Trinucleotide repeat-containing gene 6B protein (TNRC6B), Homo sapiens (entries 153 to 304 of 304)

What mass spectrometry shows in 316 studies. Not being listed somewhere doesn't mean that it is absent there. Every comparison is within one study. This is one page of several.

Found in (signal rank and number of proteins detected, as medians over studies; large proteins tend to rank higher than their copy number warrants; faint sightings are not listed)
- KCNR cells [#4500 of 8700 (1 study)]
- Caco-2 cells (Homo sapiens with Severe acute respiratory syndrome coronavirus 2) [#4100 of 7400 (1 study)]
- head and neck squamous cell carcinoma tumor [#4600 of 9200 (1 study)]
- SU.86.86 cells [#4300 of 7900 (1 study)]
- Huh7 cells (Homo sapiens with Severe acute respiratory syndrome coronavirus 2) [#4200 of 7600 (1 study)]
- pancreatic neuroendocrine neoplasm [#4000 of 7000 (1 study)]
- HaCaT cells [#4400 of 8400 (3 studies, 3400 to 5900)]
- lentoid bodies [#4500 of 8700 (1 study)]
- A2780 cells [#4100 of 7300 (1 study)]
- Huh7 cells [#4200 of 7600 (5 studies, 2500 to 5800)]
- HFFF-TERT fibroblasts (Homo sapiens with human cytomegalovirus) [#3700 of 5800 (1 study)]
- EGI-1 cells [#3700 of 5800 (1 study)]
- induced pluripotent stem cells [#4400 of 7800 (9 studies, middle half 3500 to 5100)]
- MEL202 R625G-DEG cells [#4400 of 7900 (1 study)]
- LS174T cells [#3900 of 6000 (1 study)]
- CD34+ hematopoietic stem/progenitor cells [#4200 of 7000 (1 study)]
- LX-2 cells [#4300 of 7300 (2 studies, 3600 to 5000)]
- dermal fibroblasts [#3900 of 5900 (1 study)]
- synovial membrane [#4200 of 7000 (1 study)]
- SK-BR-3 cells [#3800 of 5700 (2 studies, 3800 to 3900)]
- HUVEC-CS cells [#3900 of 5900 (1 study)]
- KYSE-270 cells [#4600 of 8300 (1 study)]
- induced neurons [#4500 of 7600 (3 studies, 3500 to 4800)]
- 22Rv1 cells [#4000 of 6100 (2 studies, 3200 to 4800)]
- endothelial colony forming cells [#4700 of 8300 (1 study)]
- skin fibroblasts [#3900 of 5700 (3 studies, 2700 to 4600)]
- iPSC-derived cardiomyocytes [#4900 of 8800 (2 studies, 4400 to 5500)]
- iPSC-derived myoblasts [#4000 of 5700 (1 study)]
- VCaP cells [#4500 of 7100 (1 study)]
- iPSC-derived astrocytes (Homo sapiens with JC polyomavirus) [#4700 of 7600 (1 study)]
- Ramos cells [#4400 of 6700 (2 studies, 4400 to 4500)]
- U1 cells (Homo sapiens with Human immunodeficiency virus 1) [#4300 of 6400 (1 study)]
- MCF7 cells [#4700 of 7400 (6 studies, 2700 to 5100)]
- ovarian clear cell carcinoma cells [#4200 of 6100 (1 study)]
- BT-474 cells [#4800 of 7700 (2 studies, 3300 to 6200)]
- prostate cancer cells [#5400 of 9600 (1 study)]
- medulloblastoma tumor [#5000 of 8300 (1 study)]
- SH-SY5Y cells [#5400 of 9400 (5 studies, 4700 to 6200)]
- TEX cells [#4600 of 6800 (1 study)]
- HepG2 cells [#5000 of 8000 (8 studies, middle half 4700 to 5700)]
- cerebral organoids [#4700 of 6900 (2 studies, 4000 to 5300)]
- iPSC-derived microglia [#4500 of 6500 (1 study)]
- medulloblastoma [#5000 of 7700 (2 studies)]
- aortic endothelial cells [#5400 of 8600 (1 study)]
- glioma stem cells [#5300 of 8500 (2 studies, 4600 to 6000)]
- LS1034 cells [#5100 of 7900 (1 study)]
- SK-N-BE(2) cells [#5100 of 7600 (1 study)]
- MV4-11 cells [#5000 of 7400 (3 studies, 4100 to 5900)]
- articular chondrocytes [#5000 of 7200 (1 study)]
- brain endothelial cells [#5400 of 8500 (1 study)]
- melanoma cells [#5100 of 7400 (1 study)]
- kidney endothelial cells [#5500 of 8500 (1 study)]
- HMC3 cells [#5400 of 8200 (1 study)]
- OPM-2 cells [#5400 of 8100 (1 study)]
- lung endothelial cells [#5500 of 8500 (1 study)]
- HT-29 cells [#5700 of 9100 (3 studies, 2600 to 5900)]
- TT cells [#5400 of 8100 (1 study)]
- liver endothelial cells [#5600 of 8400 (1 study)]
- cultured cancer cells [#5600 of 8300 (1 study)]
- HUVEC [#5600 of 8500 (3 studies, 3700 to 6000)]
- HMy2.C1R cells [#5400 of 7700 (1 study)]
- blood outgrowth endothelial cells [#5700 of 8300 (1 study)]
- trophectoderm-like cells [#6000 of 8600 (1 study)]
- PSN1 cells [#6200 of 8900 (1 study)]
- NCI-H660 cells [#6400 of 9500 (1 study)]
- colorectal tumor [#6900 of 10000 (1 study)]

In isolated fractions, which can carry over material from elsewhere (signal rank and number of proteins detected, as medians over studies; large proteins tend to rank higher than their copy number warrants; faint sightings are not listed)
- lung, extracellular vesicles [#190 of 1800 (1 study)]
- fibroblasts, organelles (Homo sapiens with Murine respirovirus) [#1600 of 6700 (1 study)]
- fibroblasts, organelles [#1700 of 6700 (1 study)]

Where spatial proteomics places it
- nucleus (UniProt gives cytoplasm and p-body) [U2OS cells, NCI-H1975 cells]
- high-density nucleosol, including ribosome [NCI-H322 cells, U251 cells]

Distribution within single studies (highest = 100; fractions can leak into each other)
- HCC1143 cells 100, HCC1419 cells 82, SUM149PT cells 76, CAL-51 cells 68, down to MCF7 cells 46
- U2OS cells 100, RPE1 cells 61, HCT116 cells 57, HEK293T cells 55
- HPAC cells 100, SW1990 cells 86, PANC-1 cells 76, Panc 10.05 cells 75, down to AsPC-1 cells 51
- fractions of HEK293T cells: whole 100, microsomes 80, REEP5-positive ER membrane vesicles 56

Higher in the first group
- human A375 melanoma cells | gemcitabine (20 nM, 24 h) vs untreated | 1.6× (n=3)
- human HCCLM3 hepatocellular carcinoma cells | TGFB1 (10 ng/mL, 48 h) vs untreated | quantified only in TGFB1 (n=3)
- human HEK293T cells | miR-34a vs negative control siRNA | 1.5× (n=5)
- human JeKo-1 mantle cell lymphoma cells with CRISPR activation | CTL019 CAR-T cells (3 days) vs no CAR-T cells, non-targeting control | 2.1× (n=3)
- liver tissue from patients with hepatocellular carcinoma | hepatocellular carcinoma tumor vs adjacent non-tumor tissue | 2.1× (n=124)
- human MCF7 breast cancer cells | STARD7 shRNA knockdown vs control shRNA | 1.5× (n=3)
- human MIA PaCa-2 pancreatic cancer cells | hydroxychloroquine vs water control | quantified only in HCQ (n=3)
- primary human myotubes differentiated in culture from skeletal muscle myoblasts in serum-free medium | IGF1 supplementation vs none, day 10 of differentiation | 3.1× (n=4)
- primary human myotubes differentiated in culture from skeletal muscle myoblasts in serum-free medium | day 10 vs day 1 of differentiation, with IGF1 | 3.9× (n=4)
- human PC3 prostate cancer cells vs human RWPE-1 benign prostate epithelial cells | PC3 prostate cancer cells vs benign RWPE-1 cells, both in MEM | 1.9× (n=3)
- human induced pluripotent stem cell-derived retinal pigment epithelium monolayers | 48 h after enzymatic dissociation vs undissociated monolayer | 1.9× (n=3)
- human SW620 colorectal adenocarcinoma cells | Pladienolide B (1.5 nM, 48 h) vs untreated | 1.3× (n=3)
- human U-2 OS osteosarcoma cells | CPSF6 knockdown vs non-silencing control, both at 39 °C | 1.5× (n=4)

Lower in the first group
- human A375 melanoma cells | CR-1-31-B (10 nM, 36 h) vs DMSO | 1.5× (n=4)
- human A673 Ewing sarcoma cells with doxycycline-inducible EWSR1-FLI1 shRNA | doxycycline-induced EWSR1-FLI1 knockdown vs untreated | 2.3× (n=3)
- primary B cells isolated from human peripheral blood and cultured | EBV infection (7 days) vs uninfected | 1.3× (n=3)
- primary B cells isolated from human peripheral blood and cultured | EBV infection (14 days) vs uninfected | 1.4× (n=3)
- primary B cells isolated from human peripheral blood and cultured | EBV infection (28 days) vs uninfected | 1.4× (n=3)
- human CHLA-10 Ewing sarcoma cells with doxycycline-inducible EWSR1-FLI1 shRNA | doxycycline-induced EWSR1-FLI1 knockdown vs untreated | 1.6× (n=3)
- 10-week cortical organoids differentiated from human induced pluripotent stem cells vs human induced pluripotent stem cells (UCLiOO017-A-1 line) | cortical organoids (IDMA medium) vs undifferentiated iPSCs | 14× (n=3)
- human EW-1 Ewing sarcoma cells with doxycycline-inducible EWSR1-FLI1 shRNA | doxycycline-induced EWSR1-FLI1 knockdown vs untreated | 1.7× (n=3)
- human Huh7.5 hepatoma cells transduced with lentivirus | Zika virus infection vs mock, in empty-vector control cells | 3.6× (n=4)
- human iPSC-derived cells carrying doxycycline-inducible NGN2, cultured feeder-free | day 7 of neuronal induction vs undifferentiated iPSCs | 1.6× (n=3)
- human iPSC-derived cells carrying doxycycline-inducible NGN2, cultured feeder-free | day 14 of neuronal induction vs undifferentiated iPSCs | 1.8× (n=3)
- human NGN3-inducible iPSC-derived neurons (NGN3m line) differentiated in culture | day 5 vs day 0 of doxycycline-induced NGN3 differentiation | 3× (n=3)
- human NGN3-inducible iPSC-derived neurons (NGN3m line) differentiated in culture | day 5 vs day 3 of doxycycline-induced NGN3 differentiation | 3.5× (n=3)
- human iPSC-derived (KOLF2.1J) neurons differentiated for 21 days | H1N1 (MOI 5, 5 days) vs mock infection | 1.8× (n=3)
- human Ff-I01 iPSCs differentiated into hepatocyte-like cells in 2D culture | day 7 of differentiation vs day 0 iPSCs | 1.7× (n=3)
- human Ff-I01 iPSCs differentiated into hepatocyte-like cells in 2D culture | day 9 of differentiation vs day 0 iPSCs | 1.8× (n=3)
- human Ff-I01 iPSCs differentiated into hepatocyte-like cells in 2D culture | day 11 of differentiation vs day 0 iPSCs | 1.9× (n=3)
- human Ff-I01 iPSCs differentiated into hepatocyte-like cells in 2D culture | day 13 of differentiation vs day 0 iPSCs | 2.1× (n=3); this study has 2 more such comparisons
- human PaTu-8988T pancreatic cancer cells | 5 uM brequinar (24 h) vs DMSO | 1.3× (n=3)
- human ReNcell neural stem cells differentiated into neurons | day 18 vs day 0 of neuronal induction, 3D culture | 1.9× (n=2)
- human SW1222 colorectal cancer cells | hypoxia vs normoxia, both at pH 6.4 | 2× (n=3)
- human SW1222 colorectal cancer cells | acidic pH 6.4 vs pH 7.4, both in hypoxia | 1.6× (n=3)
- human WI-38 fibroblast cells | aging vs control | 1.6×

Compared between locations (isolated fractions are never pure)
- human neural stem cells | nucleus vs cytosol | 1.7× lower (n=4)

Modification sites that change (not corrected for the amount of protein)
- S1067 phosphorylation (Q9UPQ9): human DLD-1 cells | 10% serum (10 min) vs untreated | 3× lower (n=4)
- S1091 phosphorylation (Q9UPQ9): human cardiac myocytes (HCM) in culture | 10% serum (10 min) vs untreated | 4.8× higher (n=4)
- S1091 phosphorylation (Q9UPQ9): human HaCaT cells | 10% serum (10 min) vs untreated | 12× higher (n=4)
- S1336 phosphorylation (Q9UPQ9): human 59M ovarian cancer cells | CT45 siRNA vs control siRNA, untreated | 2.3× lower (n=4)
- S1432 phosphorylation (Q9UPQ9): differentiated human SGBS adipocytes at day 12 vs human SGBS preadipocytes | differentiated adipocytes (solvent) vs preadipocytes | 5.5× lower (n=4)
- S1512 phosphorylation (Q9UPQ9): human cardiac myocytes (HCM) in culture | 10% serum (10 min) vs untreated | 2.3× higher (n=4)
- S1570 phosphorylation (Q9UPQ9): human cardiac myocytes (HCM) in culture | 10% serum (10 min) vs untreated | 2.9× higher (n=4)
- S1612 phosphorylation (Q9UPQ9): human ML-1 cells | 10% serum (10 min) vs untreated | 7.9× higher (n=4)
- S1816 phosphorylation (Q9UPQ9): human DLD-1 cells | 10% serum (10 min) vs untreated | 2× lower (n=4)
- S1816 phosphorylation (Q9UPQ9): human HaCaT cells | 10% serum (10 min) vs untreated | 2.2× lower (n=4)
- S1816 phosphorylation (Q9UPQ9): human RPE-1 retinal pigment epithelial cells | DYRK1A(WT)-SFB overexpression vs parental | 2.6× higher (n=4)
- S1816 phosphorylation (Q9UPQ9): human RPE-1 retinal pigment epithelial cells | kinase-dead DYRK1A(K188R)-SFB vs wild-type DYRK1A-SFB overexpression | 3.4× lower (n=4)
- S1816 phosphorylation (Q9UPQ9): differentiated human SGBS adipocytes at day 12 | 2 µM rosiglitazone vs solvent control | 3.4× higher (n=4)
- S1832 phosphorylation (Q9UPQ9): human PANC-1 pancreatic carcinoma cells | vvDD-IL2 vaccinia virus infection vs mock | 2× higher (n=4)
- S1832 phosphorylation (Q9UPQ9): human skin-derived mast cells cultured from skin | SCF (30 min) vs untreated | 4.5× higher (n=3)
- S1832 phosphorylation (Q9UPQ9): human skin-derived mast cells cultured from foreskin tissue | SCF (30 min) vs untreated | 4.5× higher (n=3)
- S220 phosphorylation (Q9UPQ9): human PANC-1 pancreatic carcinoma cells | vvDD-IL2 vaccinia virus infection vs mock | 4.4× higher (n=4)
- S222 phosphorylation (Q9UPQ9): human PANC-1 pancreatic carcinoma cells | vvDD-IL2 vaccinia virus infection vs mock | 3.7× higher (n=4)
- S385 phosphorylation (Q9UPQ9): human BL-2 Burkitt lymphoma cells | 30 min anti-IgM stimulation vs unstimulated, both with DMSO solvent | 1.7× higher (n=2)
- S385 phosphorylation (Q9UPQ9): human WM239a melanoma cells stably expressing BRAF V600E | trametinib (1 µM, 2 h) vs DMSO | 4.2× lower (n=4)
- S421 phosphorylation (Q9UPQ9): human DLD-1 cells | 10% serum (10 min) vs untreated | 1.9× higher (n=4)
- S421 phosphorylation (Q9UPQ9): human HaCaT cells | 10% serum (10 min) vs untreated | 2.7× higher (n=4)
- S421 phosphorylation (Q9UPQ9): human ML-1 cells | 10% serum (10 min) vs untreated | 4.9× higher (n=4)
- S456 phosphorylation (Q9UPQ9): human BL-2 Burkitt lymphoma cells | 30 min anti-IgM stimulation vs unstimulated, both with DMSO solvent | 2× higher (n=2)
- S472 phosphorylation (Q9UPQ9): human PANC-1 pancreatic carcinoma cells | vvDD-IL2 vaccinia virus infection vs mock | 6.2× higher (n=4)
- S576 phosphorylation (Q9UPQ9): human PANC-1 pancreatic carcinoma cells | vvDD-IL2 vaccinia virus infection vs mock | 1.4× higher (n=4)
- S592 phosphorylation (Q9UPQ9): human BL-2 Burkitt lymphoma cells | 30 min anti-IgM stimulation vs unstimulated, both with DMSO solvent | 1.6× higher (n=2)
- S803 phosphorylation (Q9UPQ9): human BL-2 Burkitt lymphoma cells | 30 min anti-IgM stimulation vs unstimulated, both with DMSO solvent | 3.2× higher (n=2)
- S803 phosphorylation (Q9UPQ9): human cardiac myocytes (HCM) in culture | 10% serum (10 min) vs untreated | 2.3× higher (n=4)
- S803 phosphorylation (Q9UPQ9): human SW-480 colorectal adenocarcinoma cells | LB-100 (4 µM, 12 h) vs untreated | 2.2× higher (n=4)
- S803 phosphorylation (Q9UPQ9): human WM239a melanoma cells stably expressing BRAF V600E | trametinib (1 µM, 2 h) vs DMSO | 5.9× lower (n=4)
- S815 phosphorylation (Q9UPQ9): human BL-2 Burkitt lymphoma cells | 30 min anti-IgM stimulation vs unstimulated, both with DMSO solvent | 1.5× higher (n=2)
- S815 phosphorylation (Q9UPQ9): human PANC-1 pancreatic carcinoma cells | vvDD-IL2 vaccinia virus infection vs mock | 2.7× higher (n=4)
- S815 phosphorylation (Q9UPQ9): human retinal pigment epithelial cells | okadaic acid vs untreated | 4.2× higher (n=3)
- S879 phosphorylation (Q9UPQ9): human Jurkat T cells | activation for 6 h vs unstimulated | 1.9× lower (n=3)
- S879 phosphorylation (Q9UPQ9): human pluripotent stem cells differentiating into cerebral organoids | 4 days vs 0 min of differentiation | 1.3× lower (n=4)
- S879 phosphorylation (Q9UPQ9): human U251 glioblastoma cells | 10 µM ALGERNON (72 h) vs untreated | 1.6× lower (n=4)
- T1511 phosphorylation (Q9UPQ9): human BL-2 Burkitt lymphoma cells | 30 min anti-IgM stimulation vs unstimulated, both with DMSO solvent | 1.7× higher (n=2)
- Y1134 phosphotyrosine (Q9UPQ9): human TMD8 lymphoma cells expressing BTK | pirtobrutinib vs DMSO in wild-type BTK cells | 2.4× lower (n=2)
- Y1134 phosphotyrosine (Q9UPQ9): human TMD8 lymphoma cells expressing BTK | pirtobrutinib vs DMSO in BTK L528W cells | 7.9× lower (n=3)